## GNAS (Guanine nucleotide-binding protein G(s) subunit alpha isoforms short) in Bos taurus

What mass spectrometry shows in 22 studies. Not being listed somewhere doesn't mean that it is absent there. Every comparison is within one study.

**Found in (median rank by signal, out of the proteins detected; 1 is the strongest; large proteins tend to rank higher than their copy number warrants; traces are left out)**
• milk somatic cells	rank 270 of 1500 (1 study)
• anterior pituitary	rank 450 of 3800 (1 study)
• arcuate nucleus	rank 540 of 4300 (1 study)
• kidney	rank 630 of 5200 (1 study)
• milk	rank 220 of 410 (1 study)
• milk (Bos mutus with Bos taurus)	rank 220 of 410 (1 study)
• sour cream (microbial community with Bos taurus)	rank 260 of 400 (1 study)
• myoblasts	rank 930 of 4800 (1 study)
• cumulus cells	rank 630 of 2100 (1 study)
• cerebral cortex	rank 530 of 1200 (1 study)
• submandibular gland	rank 920 of 3100 (1 study)
• granulosa cells	rank 1100 of 4100 (1 study)
• rumen epithelium	rank 1000 of 3000 (1 study)
• MDBK cells	rank 1100 of 3100 (1 study)
• MDBK cells (Bos taurus with Caprine alphaherpesvirus 1)	rank 1100 of 3100 (1 study)
• Brie cheese (microbial community with Bos taurus)	rank 770 of 1400 (1 study)
• testis	rank 1700 of 4400 (1 study)
• blastocyst	rank 1600 of 2300 (1 study)

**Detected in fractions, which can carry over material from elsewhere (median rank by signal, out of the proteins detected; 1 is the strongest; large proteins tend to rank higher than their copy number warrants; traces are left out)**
• seminal plasma, extracellular vesicles	rank 72 of 1800 (1 study)
• ovarian cortex, decellularized extracellular matrix	rank 120 of 1900 (1 study)
• oviduct, decellularized extracellular matrix	rank 160 of 2500 (1 study)
• ovarian medulla, decellularized extracellular matrix	rank 160 of 2200 (1 study)
• endometrium, decellularized extracellular matrix	rank 200 of 1900 (1 study)
• rod outer segments, membranes	rank 260 of 2900 (1 study)
• milk, extracellular vesicles	rank 120 of 500 (1 study)
• uterine fluid, extracellular vesicles	rank 270 of 2100 (1 study)
• heart, mitochondria	rank 410 of 3500 (1 study)

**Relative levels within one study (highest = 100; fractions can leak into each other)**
• ovarian cortex decellularized extracellular matrix 100, ovarian medulla decellularized extracellular matrix 63, oviduct decellularized extracellular matrix 60, endometrium decellularized extracellular matrix 45

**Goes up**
• conventional differentiation medium vs undifferentiated myoblasts in myoblast medium — primary bovine myoblast lines derived from skeletal muscle and expanded in culture — 1.7x (n=2)

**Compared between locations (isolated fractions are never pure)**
• outer cortex region 1 vs outer cortex region 2 — insoluble fraction of lens cortex fiber cells from bovine lenses — 2.3x lower (n=4)